**Homo sapiens Dual specificity tyrosine-phosphorylation-regulated kinase 3 (DYRK3) [O43781]**

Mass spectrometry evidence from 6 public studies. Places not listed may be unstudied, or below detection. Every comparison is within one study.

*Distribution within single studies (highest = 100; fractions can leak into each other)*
• COG-LL-402h cells 100, 697 cells 100, REH cells 94, Kasumi-9 cells 90, down to DND-41 cells 12

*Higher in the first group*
• elesclomol with CuCl2 vs vehicle (DMSO) — human HT-1080 fibrosarcoma cells — 3.1x (n=3)

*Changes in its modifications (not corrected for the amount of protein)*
• Y369 phosphorylation (O43781): 30 min anti-IgM stimulation vs unstimulated, both with DMSO solvent — human BL-2 Burkitt lymphoma cells — 1.4x lower (n=2)
• Y369 phosphorylation (O43781): pancreatic tumor vs non-tumor tissue — human pancreatic tissue — 3.4x lower (n=15)
• Y369 phosphorylation (O43781): DYRK1B-SFB overexpression (doxycycline, 36 h) vs DYRK1B control line — human RPE1 epithelial cells — 1.5x lower (n=2)
• Y369 phosphotyrosine (O43781): ETC-159 (56 h) vs vehicle — orthotopic xenograft tumours of human HPAF-II pancreatic cancer cells in NSG mice — 1.7x lower (n=5)